# Protein changes in human RKO colorectal cancer cells 48 h after miR-497-5p mimic transfection

RKO colorectal cancer cells were transfected with a synthetic mimic of miR-497-5p and compared with cells given a control mimic, cel-miR-39-3p, a nematode microRNA with no human targets. Total protein was analysed 48 h later. miR-497-5p belongs to the miR-15/107 family, whose members share a seed sequence and silence overlapping sets of mRNAs; it is often reduced in colorectal tumours. RKO is a microsatellite-unstable, p53 wild-type line, and the study asked whether restoring this microRNA makes colorectal cancer cells more sensitive to chemotherapy.

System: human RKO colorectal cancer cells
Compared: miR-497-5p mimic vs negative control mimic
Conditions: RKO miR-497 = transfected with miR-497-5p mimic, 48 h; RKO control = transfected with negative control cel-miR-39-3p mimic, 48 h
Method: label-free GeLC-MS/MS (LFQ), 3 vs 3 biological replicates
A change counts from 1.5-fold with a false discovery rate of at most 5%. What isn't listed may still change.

Of 2622 proteins tested, 14 were higher and 25 lower in “RKO miR-497” than in “RKO control”.

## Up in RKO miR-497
HMGA2 (High mobility group protein HMGI-C) [P52926] — 3.4×, 3/3 agree
ZNF512 (Zinc finger protein 512) [Q96ME7] — 3.2×, 3/3 agree
CD9 (CD9 antigen) [P21926] — 2.6×, 3/3 agree
CCN1 (CCN family member 1) [O00622] — 2.4×, 3/3 agree
TES (Testin) [Q9UGI8] — 2.4×, 3/3 agree
NUCKS1 (Nuclear ubiquitous casein and cyclin-dependent kinase substrate 1) [Q9H1E3] — 2.3×, 3/3 agree
UAP1 (UDP-N-acetylhexosamine pyrophosphorylase) [Q16222] — 2.2×, 3/3 agree
CALD1 (Caldesmon) [Q05682] — 1.9×, 3/3 agree
CAP2 (Adenylyl cyclase-associated protein 2) [P40123] — 1.8×, 3/3 agree
MARCKS (Myristoylated alanine-rich C-kinase substrate) [P29966] — 1.7×, 3/3 agree
MARS2 (Methionine--tRNA ligase, mitochondrial) [Q96GW9] — 1.7×, 3/3 agree
PXN (Paxillin) [P49023] — 1.6×, 3/3 agree
APRT (Adenine phosphoribosyltransferase) [P07741] — 1.6×, 3/3 agree
RPS27L (Ribosomal protein eS27-like) [Q71UM5] — 1.5×, 3/3 agree

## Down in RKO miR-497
SMTN (Smoothelin) [P53814] — 4.5×, 3/3 agree
TYMS (Thymidylate synthase) [P04818] — 2.8×, 3/3 agree
CA2 (Carbonic anhydrase 2) [P00918] — 2.7×, 2/2 agree
SRPRA (Signal recognition particle receptor subunit alpha) [P08240] — 2.1×, 3/3 agree
MOV10 (Helicase MOV-10) [Q9HCE1] — 2×, 3/3 agree
SMURF2 (E3 ubiquitin-protein ligase SMURF2) [Q9HAU4] — 2×, 3/3 agree
RRM2 (Ribonucleoside-diphosphate reductase subunit M2) [P31350] — 1.9×, 3/3 agree
NAPG (Gamma-soluble NSF attachment protein) [Q99747] — 1.8×, 3/3 agree
MKI67 (Proliferation marker protein Ki-67) [P46013] — 1.8×, 3/3 agree
TPX2 (Targeting protein for Xklp2) [Q9ULW0] — 1.8×, 3/3 agree
KIF11 (Kinesin-like protein KIF11) [P52732] — 1.8×, 3/3 agree
PNP (Purine nucleoside phosphorylase) [P00491] — 1.7×, 3/3 agree
ABCF2 (ATP-binding cassette sub-family F member 2) [Q9UG63] — 1.7×, 3/3 agree
AK3 (GTP:AMP phosphotransferase AK3, mitochondrial) [Q9UIJ7] — 1.7×, 3/3 agree
LUZP1 (Leucine zipper protein 1) [Q86V48] — 1.7×, 3/3 agree
PBK (Lymphokine-activated killer T-cell-originated protein kinase) [Q96KB5] — 1.7×, 3/3 agree
HSPA1B/HSPA1A (Heat shock 70 kDa protein 1B) [P0DMV9] — 1.7×, 3/3 agree
HELLS (Lymphoid-specific helicase) [Q9NRZ9] — 1.6×, 3/3 agree
DNAJA1 (DnaJ homolog subfamily A member 1) [P31689] — 1.6×, 3/3 agree
CDK1 (Cyclin-dependent kinase 1) [P06493] — 1.5×, 3/3 agree
FAM91A1/LINC00869 (Protein FAM91A1) [Q658Y4] — 1.5×, 3/3 agree
TPM3 (Tropomyosin alpha-3 chain) [P06753] — 1.5×, 3/3 agree
RPL14 (Large ribosomal subunit protein eL14) [P50914] — 1.5×, 3/3 agree
NOB1 (RNA-binding protein NOB1) [Q9ULX3] — 1.5×, 3/3 agree
CSDE1 (Cold shock domain-containing protein E1) [O75534] — 1.5×, 3/3 agree

Many of the proteins that fall belong to DNA synthesis and mitosis: thymidylate synthase, RRM2, Ki-67, TPX2, KIF11, PBK and CDK1. This fits slower proliferation and fewer cells in S and M phase. Leucine zipper protein LUZP1 is also lower, while HMGA2 and several actin-cytoskeleton proteins such as caldesmon, paxillin and MARCKS are higher.